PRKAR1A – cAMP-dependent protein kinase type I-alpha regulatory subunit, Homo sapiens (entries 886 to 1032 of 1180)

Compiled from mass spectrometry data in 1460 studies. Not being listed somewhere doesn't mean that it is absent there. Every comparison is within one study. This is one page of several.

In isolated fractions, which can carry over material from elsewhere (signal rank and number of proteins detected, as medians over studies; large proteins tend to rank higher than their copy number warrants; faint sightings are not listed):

* HEK293 cells, cytosol: no. 1000 of 3500 (1 study)
* iPSC-derived astrocytes, extracellular vesicles: no. 1000 of 3600 (1 study)
* cancer-associated fibroblasts, culture medium: no. 1100 of 4100 (1 study)
* kidney organoids, cellular fraction: no. 1100 of 4100 (1 study)
* HEK293T cells, microsomes: no. 1400 of 6400 (1 study)
* SH-SY5Y cells, plasma membrane: no. 1200 of 4600 (1 study)
* HEK293F cells, cytoplasm: no. 1400 of 5700 (1 study)
* K562 cells, NP-40-soluble fraction: no. 1400 of 5400 (1 study)
* PC-3 cells, membranes: no. 1300 of 4600 (1 study)
* Huh7 cells, cytoplasm: no. 1600 of 5700 (1 study)
* fibroblasts, organelles (Homo sapiens with Murine respirovirus): no. 1800 of 6700 (1 study)
* metastatic melanoma tissue, extracellular vesicles: no. 1700 of 6000 (1 study)
* glioblastoma cells, mitochondria-associated membranes: no. 1900 of 7500 (1 study)
* LAPC-4 cells, extracellular vesicles: no. 1700 of 5600 (1 study)
* A549 cells, late endosomes (Homo sapiens with Influenza A virus): no. 1900 of 7200 (1 study)
* fibroblasts, organelles: no. 1900 of 6700 (1 study)

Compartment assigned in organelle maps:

* cytoplasm (UniProt gives cell membrane): MRC-5 cells, fibroblasts, liver
* cytosol (UniProt gives cell membrane): U2OS cells, HFFF2 cells, SGBS adipocytes, THP-1 cells, iPSC-CMs, A549 cells

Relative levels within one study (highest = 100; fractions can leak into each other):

* pleura cancer cell lines 100, central nervous system cancer cell lines 61, thyroid cancer cells 59, skin cancer cell lines 54, down to stomach cancer cell lines 24
* MDA-MB-157 cells 100, HCC38 cells 69, MCF7 cells 53, HCC1419 cells 52, down to SUM149PT cells 41
* HCC1937 cells 100, MDA-MB-468 cells 74, MDA-MB-453 cells 70, MDA-MB-231 cells 64, down to HCC1599 cells 45
* liver sinusoidal endothelial cells 100, hepatic stellate cells 89, Kupffer cells 81, hepatocytes 22
* foreskin fibroblasts 100, embryoid bodies 35, induced pluripotent stem cells 24
* foreskin fibroblasts 100, embryonic stem cells 43, embryoid bodies 40
* foreskin fibroblasts 100, embryoid bodies 46, embryonic stem cells 37
* A-498 cells 100, ECRF24 cells 71, Caki-1 cells 52, Caki-2 cells 42, down to ACHN cells 40
* SET-2 cells 100, HEL92.1.7 cells 96, OCI-AML3 cells 85, MM1 cells 74, down to ME-1 cells 25
* SH-4 cells 100, SK-MEL-1 cells 84, G-361 cells 73, RPMI-7951 cells 37, down to SK-MEL-3 cells 5
* COG-LL-394h cells 100, TALL-104 cells 92, ALL-SIL cells 84, DND-41 cells 73, down to MN-60 cells 34
* COR-L24 cells 100, TT cells 96, SU.86.86 cells 63, KYSE-270 cells 25
* foreskin fibroblasts 100, 2102Ep cells 23, embryonic stem cells 5
* HFE cells 100, MKN cells 34, NUGC cells 20
* HUVEC 100, iPSC-derived endothelial cells 51, induced pluripotent stem cells 14
* fractions of trophectoderm stem cells: extracellular vesicles 100, whole 92, nanovesicles 37
* stromal vascular fraction 100, white adipose tissue 72, adipocytes 47
* RPE1 cells 100, HCT116 cells 48, U2OS cells 29, HEK293T cells 25
* SNU-387 cells 100, PLC/PRF/5 cells 86, Hep3B cells 80, PH5CH hepatocytes 49, down to HuH-1 cells 21
* NCI-H2030 cells 100, LPS141 cells 99, Jurkat cells 79, MCF7 cells 73, down to K562 cells 27
* SW1990 cells 100, MIA PaCa-2 cells 47, PANC-1 cells 39, AsPC-1 cells 39, down to Panc 10.05 cells 15
* HepG2 cells 100, GAMG cells 91, Jurkat cells 75, MCF7 cells 54, down to RKO cells 8
* SNU-387 cells 100, PLC/PRF/5 cells 87, Hep3B cells 80, PH5CH-LTm cells 50, down to HuH-1 cells 22
* NCI-H1975 cells culture medium 100, NCI-H23 cells culture medium 49, NCI-H1437 cells culture medium 37
* GIN8 cells membranes 100, GIN31 cells membranes 74, GIN28 cells membranes 67, astrocytes membranes 42
* CaOV3 cells 100, OVSAHO cells 59, SK-OV-3 cells 48, ES-2 cells 42, down to NIH:OVCAR-3 cells 13
* fractions of neural stem cells: cytosol 100, whole 88, nucleus 41
* MOLM-16 cells 100, NOMO-1 cells 55, K562 cells 35
* MDA-MB-231 cells 100, BT-549 cells 79, MCF10A cells 46
* fractions of HEK293T cells: REEP5-positive ER membrane vesicles 100, microsomes 62, whole 45
* fractions of HEK293T cells: microsomes 100, SEC61b-positive ER membrane vesicles 87, whole 55

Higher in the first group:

* long-term zinc treatment vs untreated, in human 22Rv1 prostate cancer cells: 2.3x (n=3)
* 22Rv1 prostate cancer cells vs benign RWPE-1 cells, both in MEM, in human 22Rv1 prostate cancer cells vs human RWPE-1 benign prostate epithelial cells: 1.5x (n=3)
* dBET6-resistant vs parental, in human A1847 ovarian cancer cells: 1.7x (n=4)
* BT-549 triple-negative breast cancer cells vs non-tumorigenic MCF-10A cells, in human BT-549 breast cancer cells vs human MCF-10A breast epithelial cells: 1.7x (n=9)
* SARS-CoV-2 infection (24 h) vs mock, in human Calu-3 cells: 1.4x (n=3)
* subarachnoid hemorrhage vs control, in cerebrospinal fluid from human patients: 1.7x (n=4)
* cortical organoids (BrainPhys medium) vs undifferentiated iPSCs, in 10-week cortical organoids differentiated from human induced pluripotent stem cells vs human induced pluripotent stem cells (UCLiOO017-A-1 line): 1.6x (n=3)
* luminespib vs DMSO, in CT5-3hTERT cancer-associated fibroblast spheroids: 1.7x (n=3)
* 17-AAG vs DMSO, in wild-type cells, in human cultured cell line: 1.6x (n=3)
* Torin vs DMSO, in cultured human cells (FamC set): 1.3x (n=4)
* embryoid bodies vs iPSCs, in embryoid bodies differentiated from human hi12 iPSCs vs human hi12 induced pluripotent stem cells: 1.4x (n=3)
* UVA irradiation (7 days) vs unirradiated, in primary normal human epidermal keratinocytes (NHEK) expanded in culture: quantified only in UVA 7 d (n=3)
* CSC-enriched spheroids in serum-free 3D culture vs adherent parental cells in serum-containing medium, in human HCT116 colorectal cancer cells: 1.9x (n=3)
* MG132 vs untreated, in wild type, in mitochondria isolated from human HEK293 cells: 1.7x (n=3)
* AOX expression in COX6B1 knockout vs COX6B1 knockout, in human HEK293 cells: 1.5x (n=3)
* MLN4924 (2 µM, 24 h) vs DMSO, in human HEK293T cells: 1.7x (n=3)
* chronic heat stress 39 °C for 1 day vs 37 °C, wild type, in human HEK293T cells: 1.9x (n=3)
* chronic heat stress 39 °C for 4 days vs 37 °C, wild type, in human HEK293T cells: 2x (n=3)
* chronic heat stress 39 °C for 1 day vs 37 °C, Hsp90α knockout, in human HEK293T cells: 1.6x (n=3)
* chronic heat stress 39 °C for 4 days vs 37 °C, Hsp90α knockout, in human HEK293T cells: 3.4x (n=3)
* chronic heat stress 39 °C for 4 days vs 37 °C, Hsp90β knockout, in human HEK293T cells: 2.1x (n=3)
* TSPAN3 overexpression vs CD63 overexpression, in extracellular vesicles from human HEK-293T cells: 1.8x (n=3)
* MG132 vs DMSO in complete medium, in human HEK293T cells: 2.6x (n=4)
* MLN4924 vs DMSO in complete medium, in human HEK293T cells: 2.2x (n=4)
* MG132 vs DMSO in cysteine-free medium, in human HEK293T cells: 3.5x (n=4)
* MLN4924 vs DMSO in cysteine-free medium, in human HEK293T cells: 2.2x (n=4)
* LYSET knockout vs wild type, in lysosomes purified from human HEK293T cells: 4.8x (n=3)
* day 12 of HC3X differentiation vs day 0 undifferentiated, in human induced pluripotent stem cells undergoing hepatogenic differentiation: 1.8x (n=4)
* day 20 of HC3X differentiation vs day 0 undifferentiated, in human induced pluripotent stem cells undergoing hepatogenic differentiation: 2.4x (n=4)
* ATRA (10 µM, 72 h) vs no ATRA, wild type, in human HL-60 cells: 1.9x (n=2)
* sodium butyrate (0.5 mM, 5 days) vs undifferentiated, in human HL-60 clone 15 cells: 1.7x (n=4)
* sodium butyrate plus IL-5 (5 days) vs undifferentiated, in human HL-60 clone 15 cells: 1.6x (n=4)
* PSTK knockout vs wild type, in human HT-1080 cells: 1.6x (n=5)
* PSTK knockout vs wild type, both treated with BSO, in human HT-1080 cells: 1.9x (n=5)
* 50 µM mitragynine (24 h) vs DMSO vehicle, in human HT-29 colorectal adenocarcinoma cells: 1.7x (n=5)
* PRDX6 siRNA vs non-targeting siRNA, in senescent cells, in ionizing radiation-induced senescent human hTERT RPE-1 cells: 2.4x (n=8)
* 5 uM alpha-amanitin (24 h) vs DMSO control, in secretome (conditioned medium) of human Huh-7 cells: 1.3x (n=2)
* day 7 vs day 0 of differentiation, in human imBMEP-A immortalized bone marrow erythroid progenitor cells: 3.7x (n=8)
* induced hepatocytes vs iPSCs, both control, in induced hepatocytes differentiated from human iPSCs in culture vs human induced pluripotent stem cells: 1.7x (n=5)
* ATG12 knockout vs wild type, in day-12 induced neurons derived from human H9 embryonic stem cells: 4.1x (n=4)
* FAM134A/B/C, TEX264 and CCPG1 quintuple knockout vs wild type, in day-12 induced neurons derived from human H9 embryonic stem cells: 1.4x (n=3)
* day 21 vs day 15 of differentiation, in human iPSC-derived NGN2-induced glial-free excitatory neurons (igNeurons) differentiated from iPSCs: 1.6x (n=3)
* day 40 neurons vs undifferentiated iPSCs, in human iPSC-derived NGN2-induced glial-free excitatory neurons (igNeurons) differentiated from iPSCs: 3x (n=3)
* ATG12 knockout vs wild type, in human H9 embryonic stem cell-derived induced neurons at day 20 of differentiation: 6.3x (n=4)
* day 60 vs day 5 of maturation, wild type, in human iPSC-derived cardiomyocytes: 11x (n=3)
* day 60 vs day 5 of maturation, cTnC D65A mutant, in human iPSC-derived cardiomyocytes: 4.2x (n=3)
* iPSC-derived endothelial cells (day 21) vs undifferentiated iPSCs, in human iPSC-derived endothelial cells vs human induced pluripotent stem cells: 3.8x (n=3)
* day 17 of differentiation vs day 0, in human induced pluripotent stem cells differentiated into keratinocytes in culture: 2x (n=5)
* H1N1 (MOI 5, 5 days) vs mock infection, in human iPSC-derived (KOLF2.1J) neurons differentiated for 21 days: 2x (n=3)
* day 13 of differentiation vs day 0 iPSCs, in human Ff-I01 iPSCs differentiated into hepatocyte-like cells in 2D culture: 1.5x (n=3)
* day 17 of differentiation vs day 0 iPSCs, in human Ff-I01 iPSCs differentiated into hepatocyte-like cells in 2D culture: 2.7x (n=2)
* day 21 of differentiation vs day 0 iPSCs, in human Ff-I01 iPSCs differentiated into hepatocyte-like cells in 2D culture: 2.3x (n=3)
* apical-out suspension culture vs Matrigel culture, both in differentiation medium for 6 days, in human jejunal enteroids derived from adult stem cells: 2.5x (n=4)
* chromophobe renal cell carcinoma tumour vs adjacent healthy kidney tissue, in adjacent non-tumour kidney tissue from patients with chromophobe renal cell carcinoma: 3x (n=10)
* day 15 of differentiation vs day 0, wild type, in human LUHMES cells differentiated towards neurons in culture: 2.4x (n=3)
* lung adenocarcinoma vs matched adjacent normal lung, in surgically resected lung tissue from lung adenocarcinoma patients: 1.5x (n=22)
* CL1-5 cell line vs CL1-0 cell line, in membrane proteins from human lung adenocarcinoma cell lines: quantified only in CL1-5 (n=3)
* cisplatin-resistant vs cisplatin-sensitive, in human MDA-MB-231 triple-negative breast cancer cells: 1.6x (n=3)
* cisplatin-resistant vs cisplatin-sensitive, in human MDA-MB-231 triple-negative breast cancer cells: 1.8x (n=3)
* MDA-MB-231 triple-negative breast cancer cells vs non-tumorigenic MCF-10A cells, in human MDA-MB-231 breast cancer cells vs human MCF-10A breast epithelial cells: 2.2x (n=9)
* radioresistant vs parental (radiosensitive), in human MDA-MB-231 triple-negative breast cancer cells: 2.1x (n=3)
* JPH203 plus MK-2206 vs JPH203 alone, in human MIA PaCa-2 pancreatic cancer cells: 1.3x (n=3)
* PMA (96 h) vs untreated, in human MO3.13 oligodendroglial cell line: 1.6x (n=3)
* CAF-induced MDSC vs immature dendritic cells, in monocyte-derived myeloid cells from healthy human blood donors: 1.8x (n=3)
* neural progenitor cells vs pluripotent stem cells, in neural progenitor cells differentiated from human induced pluripotent stem cells vs human induced pluripotent stem cells: 1.8x (n=6)
* PC3 prostate cancer cells vs benign RWPE-1 cells, both in MEM, in human PC3 prostate cancer cells vs human RWPE-1 benign prostate epithelial cells: 5.9x (n=3)
* doxycycline-induced EWSR1-FLI1 knockdown vs untreated, in human RD-ES Ewing sarcoma cells with doxycycline-inducible EWSR1-FLI1 shRNA: 2x (n=3)
* blood frozen at -80 °C for 21 days vs fresh, extruded vesicles, in erythrocyte membrane vesicles extruded from ghosts of human donor erythrocytes: 2.9x (n=3)
* blood frozen at -80 °C for 21 days vs fresh, ultracentrifuged vesicles, in erythrocyte membrane vesicles from human donor erythrocytes, purified by ultracentrifugation on a citrate cushion: quantified only in purified EMVs, frozen (n=3)
* 12 h after enzymatic dissociation vs undissociated monolayer, in human induced pluripotent stem cell-derived retinal pigment epithelium monolayers: 1.4x (n=3)
* 48 h after enzymatic dissociation vs undissociated monolayer, in human induced pluripotent stem cell-derived retinal pigment epithelium monolayers: 1.5x (n=3)
* FLCN knockout vs FLCN wild-type, in human RPTEC/TERT1 renal proximal tubular epithelial cells: 1.8x (n=3)
* periprosthetic joint infection vs non-infectious arthroplasty failure, in sonicate fluid from arthroplasty components removed at revision surgery from people: 2.3x (n=24)
* MZ1-resistant vs parental, in human SUM159 breast cancer cells: 1.7x (n=4)
* SW620 vs SW480 cells, in human SW620 colorectal adenocarcinoma cells vs human SW480 colorectal adenocarcinoma cells: 1.6x (n=3)
* PMA-differentiated M0 macrophages vs undifferentiated THP-1 monocytes, in PMA-differentiated human THP-1 macrophages vs human THP-1 cells: 2x (n=3)
* chloroquine vs untreated, in small extracellular vesicles from human triple-negative breast cancer cells: 1.3x (n=3)
* chloroquine vs untreated, both in MAP1LC3B knockout, in small extracellular vesicles from human triple-negative breast cancer cells: 1.4x (n=2)
* squamous cell carcinoma vs basal cell carcinoma, in tumour interstitial fluid from human skin tumour biopsies: 1.8x (n=7)
* prostratin vs untreated, in human U1 promonocytic cells latently infected with HIV-1: 1.3x (n=3)
* U266 EVs vs MM.1s EVs, in extracellular vesicles from human U266 multiple myeloma cells vs extracellular vesicles from human MM.1s multiple myeloma cells: 1.9x (n=3)
* Nutlin-3a (24 h) vs DMSO, in parental cells, in human U2OS osteosarcoma cells: 1.7x (n=10)
* prostratin vs untreated, in human U937 promonocytic cells: 1.4x (n=3)
* reconditioning with whole blood vs decellularized, in tissue-engineered human veins: 4.6x (n=15)

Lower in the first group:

* CR-1-31-B (10 nM, 36 h) vs DMSO, in human A375 melanoma cells: 2.2x (n=4)
* CR-1-31-B (10 nM, 36 h) vs DMSO, in BRAF-inhibitor-resistant human A375R melanoma cells selected with PLX4032: 2.4x (n=4)
* A. baumannii outer membrane vesicles (100 μg/ml, 3 h) vs PBS, in human A549 lung epithelial cells: 1.4x (n=5)
* term vs second trimester gestation, in extracellular vesicles isolated from human amniotic fluid: 3.4x (n=6)
* EBV infection (2 days) vs uninfected, in primary B cells isolated from human peripheral blood and cultured: 1.5x (n=3)
* EBV infection (4 days) vs uninfected, in primary B cells isolated from human peripheral blood and cultured: 1.8x (n=3)
* EBV infection (7 days) vs uninfected, in primary B cells isolated from human peripheral blood and cultured: 1.8x (n=3)
* EBV infection (14 days) vs uninfected, in primary B cells isolated from human peripheral blood and cultured: 1.9x (n=3)
* EBV infection (28 days) vs uninfected, in primary B cells isolated from human peripheral blood and cultured: 1.8x (n=3)
* ARDS vs healthy control, in sorted CD14++CD16- classical blood monocytes of adults: 2.4x (n=4)
* alpha variant SARS-CoV-2 (7 days) vs not infected, in human Calu-3 lung adenocarcinoma cells: 1.4x (n=3)
* high-grade (degraded) vs low-grade (intact) cartilage from the same patients, in chondrocytes freshly isolated from knee cartilage of people with osteoarthritis: 1.3x (n=68)
* colon tumour vs non-tumour mucosa, in extracellular vesicles isolated from the interstitium of human colon tissue: 2.5x (n=10)
* primary colorectal cancer tumour vs normal colon tissue, in formalin-fixed paraffin-embedded tissue from colorectal cancer patients: 1.7x (n=16)